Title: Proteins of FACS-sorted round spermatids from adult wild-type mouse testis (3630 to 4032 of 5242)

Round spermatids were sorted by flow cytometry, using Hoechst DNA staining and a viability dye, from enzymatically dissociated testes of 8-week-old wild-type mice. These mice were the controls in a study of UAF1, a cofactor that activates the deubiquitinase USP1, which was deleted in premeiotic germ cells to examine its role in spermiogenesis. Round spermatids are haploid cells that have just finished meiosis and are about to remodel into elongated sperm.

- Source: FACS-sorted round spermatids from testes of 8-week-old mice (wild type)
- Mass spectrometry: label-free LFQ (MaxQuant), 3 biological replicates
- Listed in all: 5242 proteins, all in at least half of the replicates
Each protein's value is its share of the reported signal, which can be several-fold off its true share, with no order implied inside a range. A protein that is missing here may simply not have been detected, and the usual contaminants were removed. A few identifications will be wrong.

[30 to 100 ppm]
Symbol	Protein
Pak1ip1	p21-activated protein kinase-interacting protein 1
Plb1	Phospholipase B1, membrane-associated
Psmg4	Proteasome assembly chaperone 4

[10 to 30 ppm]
Gene	Protein
Aaas	Aladin
Aacs	Acetoacetyl-CoA synthetase
Aatf	Protein AATF
Acad10	Acyl-CoA dehydrogenase family member 10
Acad11	Acyl-CoA dehydrogenase family member 11
Acad8	Isobutyryl-CoA dehydrogenase, mitochondrial
Acbd5	Acyl-CoA-binding domain-containing protein 5
Acp2	Lysosomal acid phosphatase
Acss1	Acetyl-coenzyme A synthetase 2-like, mitochondrial
Actr5	Actin-related protein 5
Adam1a	Disintegrin and metalloproteinase domain-containing protein 1a
Adi1	Acireductone dioxygenase
Agpat4	1-acyl-sn-glycerol-3-phosphate acyltransferase delta
Agtrap	Type-1 angiotensin II receptor-associated protein
Ahctf1	Protein ELYS
Aif1	Allograft inflammatory factor 1
Alg13	UDP-N-acetylglucosamine transferase subunit ALG13
Alg5	Dolichyl-phosphate beta-glucosyltransferase
Alg9	Alpha-1,2-mannosyltransferase ALG9
Alkbh6	Probable RNA/DNA demethylase ALKBH6
Als2	Alsin
Ampd2	AMP deaminase 2
Ankrd27	Ankyrin repeat domain-containing protein 27
Antkmt	Adenine nucleotide translocase lysine N-methyltransferase
Antxrl	Anthrax toxin receptor-like
Ap3s1	AP-3 complex subunit sigma-1
Aqr	RNA helicase aquarius
Arhgap5	Rho GTPase-activating protein 5
Arhgef1	Rho guanine nucleotide exchange factor 1
Arid1a	AT-rich interactive domain-containing protein 1A
Arid3a	AT-rich interactive domain-containing protein 3A
Arl8b	ADP-ribosylation factor-like protein 8B
Armc1	Armadillo repeat-containing protein 1
Armh3	Armadillo-like helical domain-containing protein 3
Atg101	Autophagy-related protein 101
Atg16l1	Autophagy-related protein 16-1
Atp5f1e	ATP synthase F(1) complex subunit epsilon, mitochondrial
Atp6ap1	V-type proton ATPase subunit S1
Atpaf2	ATP synthase mitochondrial F1 complex assembly factor 2
Axdnd1	Axonemal dynein light chain domain-containing protein 1
Becn1	Beclin-1
Bloc1s3	Biogenesis of lysosome-related organelles complex 1 subunit 3
Borcs6	BLOC-1-related complex subunit 6
Borcs7	BLOC-1-related complex subunit 7
Bphl	Serine hydrolase BPHL
Brat1	Integrator complex assembly factor BRAT1
Brcc3dc	Lys-63-specific deubiquitinase BRCC36-like
Bsdc1	BSD domain-containing protein 1
C1galt1	Glycoprotein-N-acetylgalactosamine 3-beta-galactosyltransferase 1
Cbl	E3 ubiquitin-protein ligase CBL
Ccdc171	Coiled-coil domain-containing protein 171
Ccdc60	Coiled-coil domain-containing protein 60
Ccdc87	Coiled-coil domain-containing protein 87
Ccdc88c	Protein Daple
Ccdc97	Coiled-coil domain-containing protein 97
Cd320	CD320 antigen
Cd81	CD81 antigen
Cdc73	Parafibromin
Cdca2	Cell division cycle-associated protein 2
Cdk12	Cyclin-dependent kinase 12
Cdk16	Cyclin-dependent kinase 16
Cdk5rap2	CDK5 regulatory subunit-associated protein 2
Cenpe	Centromere-associated protein E
Cers3	Ceramide synthase 3
Cfap97	Cilia- and flagella-associated protein 97
Chn2	Beta-chimaerin
Ciao3	Cytosolic iron-sulfur assembly component 3
Cibar1	CBY1-interacting BAR domain-containing protein 1
Cip2a	Protein CIP2A
Cit	Citron Rho-interacting kinase
Cks2	Cyclin-dependent kinases regulatory subunit 2
Clasp2	CLIP-associating protein 2
Cldnd1	Claudin domain-containing protein 1
Cmtr1	Cap-specific mRNA (nucleoside-2'-O-)-methyltransferase 1
COA4	Cytochrome c oxidase assembly factor 4 homolog, mitochondrial
Col16a1	Collagen alpha-1(XVI) chain
Col7a1	Collagen alpha-1(VII) chain
Colgalt1	Procollagen galactosyltransferase 1
Comt	Catechol O-methyltransferase
Coro2a	Coronin-2A
Crebbp	Histone lysine acetyltransferase CREBBP
Crot	Peroxisomal carnitine O-octanoyltransferase
Cryl1	Lambda-crystallin homolog
Csnk1d/Csnk1e	Casein kinase I isoform delta
Ctbp1	C-terminal-binding protein 1
Ctsl	Procathepsin L
Cux1	Homeobox protein cut-like 1
Cwf19l1	CWF19-like protein 1
Cygb	Cytoglobin
Dbr1	Lariat debranching enzyme
Dcaf6	DDB1- and CUL4-associated factor 6
Dcun1d5	DCN1-like protein 5
Ddhd2	Triacylglycerol hydrolase DDHD2
Dennd1a	DENN domain-containing protein 1A
Dera	Deoxyribose-phosphate aldolase
Dguok	Deoxyguanosine kinase, mitochondrial
Dhcr7	7-dehydrocholesterol reductase
Dhrs7	Dehydrogenase/reductase SDR family member 7
Dmc1	Meiotic recombination protein DMC1/LIM15 homolog
Dnaaf4	Dynein axonemal assembly factor 4
Dnajc15	DnaJ homolog subfamily C member 15
Dnajc5	DnaJ homolog subfamily C member 5
Dock11	Dedicator of cytokinesis protein 11
Dock7	Dedicator of cytokinesis protein 7
Dop1a	Protein DOP1A
Dph2	2-(3-amino-3-carboxypropyl)histidine synthase subunit 2
Dtx2	Probable E3 ubiquitin-protein ligase DTX2
Dtx3	Probable E3 ubiquitin-protein ligase DTX3
Dym	Dymeclin
Ech1	Delta(3,5)-Delta(2,4)-dienoyl-CoA isomerase, mitochondrial
Echdc1	Ethylmalonyl-CoA decarboxylase
Edc3	Enhancer of mRNA-decapping protein 3
Eed	Polycomb protein EED
Efr3a	Protein EFR3 homolog A
Eif4ebp2	Eukaryotic translation initiation factor 4E-binding protein 2
Eno4	Enolase 4
Ercc4	DNA repair endonuclease XPF
Evpl	Envoplakin
Exoc6b	Exocyst complex component 6B
Exosc2	Exosome complex component RRP4
Exosc7	Exosome complex exonuclease RRP42
Fam78a	Protein FAM78A
Fbxo2	F-box only protein 2
Fbxo4	F-box only protein 4
Fnbp4	Formin-binding protein 4
Fndc3a	Fibronectin type-III domain-containing protein 3A
Ftsj3	pre-rRNA 2'-O-ribose RNA methyltransferase FTSJ3
Fuca1	Tissue alpha-L-fucosidase
G6pc3	Glucose-6-phosphatase 3
Gas8	Dynein regulatory complex subunit 4
Gatad2b	Transcriptional repressor p66-beta
Gatm	Glycine amidinotransferase, mitochondrial
Gde1	Glycerophosphodiester phosphodiesterase 1
Gdpd4	Glycerophosphodiester phosphodiesterase domain-containing protein 4
Ggnbp1	Gametogenetin-binding protein 1
Gins1	DNA replication complex GINS protein PSF1
Gmpr2	GMP reductase 2
Gnas	Guanine nucleotide-binding protein G(s) subunit alpha isoforms short
Gosr2	Golgi SNAP receptor complex member 2
Gpatch11	G patch domain-containing protein 11
Gpd1l	Glycerol-3-phosphate dehydrogenase 1-like protein
Gpn2	GPN-loop GTPase 2
Gpr180	Integral membrane protein GPR180
Gramd1c	Protein Aster-C
Grb2	Growth factor receptor-bound protein 2
Gsto1	Glutathione S-transferase omega-1
Gtf3c4	General transcription factor 3C polypeptide 4
Gtpbp4	GTP-binding protein 4
H1-5	Histone H1.5
H2-K1	H-2 class I histocompatibility antigen, K-B alpha chain
Hacd2	Very-long-chain (3R)-3-hydroxyacyl-CoA dehydratase 2
Hectd1	E3 ubiquitin-protein ligase HECTD1
Hif1an	Hypoxia-inducible factor 1-alpha inhibitor
Hip1r	Huntingtin-interacting protein 1-related protein
Hsd17b11	Estradiol 17-beta-dehydrogenase 11
Hsf1	Heat shock factor protein 1
Htatsf1	17S U2 SnRNP complex component HTATSF1
Hyal5	Hyaluronidase-5
Igf2r	Cation-independent mannose-6-phosphate receptor
Incenp	Inner centromere protein
Inpp5a	Inositol polyphosphate-5-phosphatase A
Inppl1	Phosphatidylinositol 3,4,5-trisphosphate 5-phosphatase 2
Ints1	Integrator complex subunit 1
Ints10	Integrator complex subunit 10
Ints11	Integrator complex subunit 11
Ip6k1	Inositol hexakisphosphate kinase 1
Iqca1l	IQ and AAA domain-containing protein 1-like
Isca2	Iron-sulfur cluster assembly 2 homolog, mitochondrial
Jmy	Junction-mediating and -regulatory protein
Kank3	KN motif and ankyrin repeat domain-containing protein 3
Kat8	Histone acetyltransferase KAT8
Kif13a	Kinesin-like protein KIF13A
Kif2b	Kinesin-like protein KIF2B
Knop1	Lysine-rich nucleolar protein 1
Kyat3	Kynurenine--oxoglutarate transaminase 3
Limch1	LIM and calponin homology domains-containing protein 1
Lin9	Protein lin-9 homolog
Lipe	Hormone-sensitive lipase
Lnpep	Leucyl-cystinyl aminopeptidase
Lrrc71	Leucine-rich repeat-containing protein 71
Lsg1	Large subunit GTPase 1 homolog
Lsm14a	Protein LSM14 homolog A
Lyrm1	LYR motif-containing protein 1
Map2k1	Dual specificity mitogen-activated protein kinase kinase 1
Map7d2	MAP7 domain-containing protein 2
Med17	Mediator of RNA polymerase II transcription subunit 17
Med20	Mediator of RNA polymerase II transcription subunit 20
Med29	Mediator of RNA polymerase II transcription subunit 29
Med30	Mediator of RNA polymerase II transcription subunit 30
Med4	Mediator of RNA polymerase II transcription subunit 4
Mgat4e	Alpha-1,3-mannosyl-glycoprotein 4-beta-N-acetylglucosaminyltransferase-like protein MGAT4E
Mgll	Monoglyceride lipase
Minpp1	Multiple inositol polyphosphate phosphatase 1
Mlst8	Target of rapamycin complex subunit LST8
Mov10	Putative helicase MOV-10
Mov10l1	RNA helicase Mov10l1
Mpp1	55 kDa erythrocyte membrane protein
Mroh2a	Maestro heat-like repeat-containing protein family member 2A
Mrpl21	Large ribosomal subunit protein bL21m
Mrpl38	Large ribosomal subunit protein mL38
Mrps18b	Small ribosomal subunit protein mS40
Mrps27	Small ribosomal subunit protein mS27
Mrps5	Small ribosomal subunit protein uS5m
Msl1	Male-specific lethal 1 homolog
Mthfsd	Methenyltetrahydrofolate synthase domain-containing protein
Mtmr12	Myotubularin-related protein 12
Mtmr14	Phosphatidylinositol-3,5-bisphosphate 3-phosphatase MTMR14
Mtnd5	NADH-ubiquinone oxidoreductase chain 5
Mtor	Serine/threonine-protein kinase mTOR
Mtres1	Mitochondrial transcription rescue factor 1
Mvb12a	Multivesicular body subunit 12A
Myl6b	Myosin light chain 6B
Myo5a	Unconventional myosin-Va
Naa38	N-alpha-acetyltransferase 38, NatC auxiliary subunit
Nadk2	NAD kinase 2, mitochondrial
Nbr1	Next to BRCA1 gene 1 protein
Ndufaf1	Complex I intermediate-associated protein 30, mitochondrial
Nectin2	Nectin-2
Nectin3	Nectin-3
Nek9	Serine/threonine-protein kinase Nek9
Nipsnap3b	Protein NipSnap homolog 3B
Nktr	NK-tumor recognition protein
Nrm	Nurim
Nsd2	Histone-lysine N-methyltransferase NSD2
Nsrp1	Nuclear speckle splicing regulatory protein 1
Nucb2	Nucleobindin-2
Nutm1	NUT family member 1
Oga	Protein O-GlcNAcase
Optn	Optineurin
Otud7b	OTU domain-containing protein 7B
Pacrg	Parkin coregulated gene protein homolog
Pak3	Serine/threonine-protein kinase PAK 3
Pals2	Protein PALS2
Paox	Peroxisomal N(1)-acetyl-spermine/spermidine oxidase
Parl	Presenilin-associated rhomboid-like protein, mitochondrial
Pck2	Phosphoenolpyruvate carboxykinase [GTP], mitochondrial
Pcyox1	Prenylcysteine oxidase 1
Pde10a	cAMP and cAMP-inhibited cGMP 3',5'-cyclic phosphodiesterase 10A
Pde12	2',5'-phosphodiesterase 12
Pdxk	Pyridoxal kinase
Pea15	Astrocytic phosphoprotein PEA-15
Phactr4	Phosphatase and actin regulator 4
Phaf1	Phagosome assembly factor 1
Phf2	Lysine-specific demethylase PHF2
Phf6	PHD finger protein 6
Pik3c3	Phosphatidylinositol 3-kinase catalytic subunit type 3
Pip4k2c	Phosphatidylinositol 5-phosphate 4-kinase type-2 gamma
Pip4p1	Type 1 phosphatidylinositol 4,5-bisphosphate 4-phosphatase
Pitpnb	Phosphatidylinositol transfer protein beta isoform
Plaat5	Phospholipase A and acyltransferase 5
Plekhm2	Pleckstrin homology domain-containing family M member 2
Pnpla2	Patatin-like phospholipase domain-containing protein 2
Pofut2	GDP-fucose protein O-fucosyltransferase 2
Polr2j	DNA-directed RNA polymerase II subunit RPB11
Pomgnt1	Protein O-linked-mannose beta-1,2-N-acetylglucosaminyltransferase 1
Pon2	Serum paraoxonase/arylesterase 2
Ppp1ca	Serine/threonine-protein phosphatase PP1-alpha catalytic subunit
Ppp3r1	Calcineurin subunit B type 1
Prcp	Lysosomal Pro-X carboxypeptidase
Prkab2	5'-AMP-activated protein kinase subunit beta-2
Prkacb	cAMP-dependent protein kinase catalytic subunit beta
Prkrip1	PRKR-interacting protein 1
Prpf39	Pre-mRNA-processing factor 39
Prss39	Inactive serine protease 39
Prss42	Serine protease 42
Ptbp3	Polypyrimidine tract-binding protein 3
Ptchd3	Patched domain-containing protein 3
Pycr3	Pyrroline-5-carboxylate reductase 3
Rab11fip5	Rab11 family-interacting protein 5
Rab2b	Ras-related protein Rab-2B
Rad18	E3 ubiquitin-protein ligase RAD18
Rad21	Double-strand-break repair protein rad21 homolog
Rap2c	Ras-related protein Rap-2c
Rbm12b2	RNA-binding protein 12B-B
Rbm7	RNA-binding protein 7
Rbmyf9/Rbmy	RNA-binding motif protein, Y chromosome, family 9
Rec8	Meiotic recombination protein REC8 homolog
Rel	Proto-oncogene c-Rel
Reps1	RalBP1-associated Eps domain-containing protein 1
Rfesd	Rieske domain-containing protein
Rftn2	Raftlin-2
Rint1	RAD50-interacting protein 1
Riox2	Ribosomal oxygenase 2
Rmc1	Regulator of MON1-CCZ1 complex
Rnf14	E3 ubiquitin-protein ligase RNF14
Rnf151	RING finger protein 151
Rnf170	E3 ubiquitin-protein ligase RNF170
Rnf2	E3 ubiquitin-protein ligase RING2
Rnf20	E3 ubiquitin-protein ligase BRE1A
Rpp30	Ribonuclease P protein subunit p30
Rprd1a	Regulation of nuclear pre-mRNA domain-containing protein 1A
Rps6ka5	Ribosomal protein S6 kinase alpha-5
Rraga/Rragb	Ras-related GTP-binding protein A
Rrp12	RRP12-like protein
Rufy3	Protein RUFY3
Rwdd4	RWD domain-containing protein 4
Samd4a	Protein Smaug homolog 1
Scaf1	Splicing factor, arginine/serine-rich 19
Scfd2	Sec1 family domain-containing protein 2
Scyl3	Protein-associating with the carboxyl-terminal domain of ezrin
Serinc3	Serine incorporator 3
Serpinb1a	Leukocyte elastase inhibitor A
Setx	Probable helicase senataxin
Sgf29	SAGA-associated factor 29
Shroom3	Protein Shroom3
Slc25a11	Mitochondrial 2-oxoglutarate/malate carrier protein
Slc27a1	Long-chain fatty acid transport protein 1
Slc27a6	Long-chain fatty acid transport protein 6
Slc35b1	Solute carrier family 35 member B1
Slirp	SRA stem-loop-interacting RNA-binding protein, mitochondrial
Smg1	Serine/threonine-protein kinase SMG1
Smg8	Nonsense-mediated mRNA decay factor SMG8
Snip1	Smad nuclear-interacting protein 1
Sntb2	Beta-2-syntrophin
Snx15	Sorting nexin-15
Snx9	Sorting nexin-9
Spata31f1d/Spata31f1c/Spata31f1b	Spermatogenesis-associated protein 31F1D
Spata6	Spermatogenesis-associated protein 6
Spatc1l	Speriolin-like protein
Spc24	Kinetochore protein Spc24
Specc1l	Cytospin-A
Spg7	Mitochondrial inner membrane m-AAA protease component paraplegin
Spsb2	SPRY domain-containing SOCS box protein 2
Srm	Spermidine synthase
Strn3	Striatin-3
Stx2	Syntaxin-2
Stx8	Syntaxin-8
Stxbp1	Syntaxin-binding protein 1
Supv3l1	ATP-dependent RNA helicase SUPV3L1, mitochondrial
Susd2	Sushi domain-containing protein 2
Taf5	Transcription initiation factor TFIID subunit 5
Taf9b	Transcription initiation factor TFIID subunit 9B
Tasor	Protein TASOR
Tbata	Protein TBATA
Tbc1d22a	TBC1 domain family member 22A
Tcof1	Treacle protein
Tecpr1	Tectonin beta-propeller repeat-containing protein 1
Terf1	Telomeric repeat-binding factor 1
Tesk1	Dual specificity testis-specific protein kinase 1
Tesmin	Tesmin
Tex10	Testis-expressed protein 10
Tex19.2	Testis-expressed protein 19.2
Tex264	Testis-expressed protein 264 homolog
Tex38	Testis-expressed protein 38
Tf	Serotransferrin
Thnsl2	Threonine synthase-like 2
Thoc5	THO complex subunit 5 homolog
Timm29	Mitochondrial import inner membrane translocase subunit Tim29
Timm8a1	Mitochondrial import inner membrane translocase subunit Tim8 A
Tmco2	Transmembrane and coiled-coil domain-containing protein 2
Tmem120a	Transmembrane protein 120A
Tmem129	E3 ubiquitin-protein ligase TM129
Tmem175	Endosomal/lysosomal proton channel TMEM175
Tmem222	Transmembrane protein 222
Tmem43	Transmembrane protein 43
Tox4	TOX high mobility group box family member 4
Tpmt	Thiopurine S-methyltransferase
Tppp3	Tubulin polymerization-promoting protein family member 3
Tpst1	Protein-tyrosine sulfotransferase 1
Tram1	Translocating chain-associated membrane protein 1
Trappc13	Trafficking protein particle complex subunit 13
Trim32	E3 ubiquitin-protein ligase TRIM32
Triml1	Probable E3 ubiquitin-protein ligase TRIML1
Trir	Telomerase RNA component interacting RNase
Trmt2a	tRNA (uracil-5-)-methyltransferase homolog A
Trmt6	tRNA (adenine(58)-N(1))-methyltransferase non-catalytic subunit TRM6
Tspan6	Tetraspanin-6
Ttc33	Tetratricopeptide repeat protein 33
Ttc39b	Tetratricopeptide repeat protein 39B
Ttk	Dual specificity protein kinase TTK
Tut7	Terminal uridylyltransferase 7
Tyw5	tRNA wybutosine-synthesizing protein 5
Ubqln2	Ubiquilin-2
Ubtd2	Ubiquitin domain-containing protein 2
Uhrf1	E3 ubiquitin-protein ligase UHRF1
Uimc1	BRCA1-A complex subunit RAP80
Ulk4	Serine/threonine-protein kinase ULK4
Uri1	Unconventional prefoldin RPB5 interactor
Usp2	Ubiquitin carboxyl-terminal hydrolase 2
Usp26	Ubiquitin carboxyl-terminal hydrolase 26
Utp18	U3 small nucleolar RNA-associated protein 18 homolog
Vipas39	Spermatogenesis-defective protein 39 homolog
Vps26b	Vacuolar protein sorting-associated protein 26B
Vps45	Vacuolar protein sorting-associated protein 45
Vps50	Syndetin
Vps53	Vacuolar protein sorting-associated protein 53 homolog
Wdr45b	WD repeat domain phosphoinositide-interacting protein 3
Wdr47	WD repeat-containing protein 47
Wdr7	WD repeat-containing protein 7
Wwp1	NEDD4-like E3 ubiquitin-protein ligase WWP1
Xlr3c/Xlr3b/Xlr3a	X-linked lymphocyte-regulated protein 3C
Xpo4	Exportin-4
Yod1	Ubiquitin thioesterase OTU1
Zdhhc19	Palmitoyltransferase ZDHHC19
Zer1	Protein zer-1 homolog
Zfp646	Zinc finger protein 646
Zfyve16	Zinc finger FYVE domain-containing protein 16
Znf608	Zinc finger protein 608
Znhit2	Zinc finger HIT domain-containing protein 2
Zwilch	Protein zwilch homolog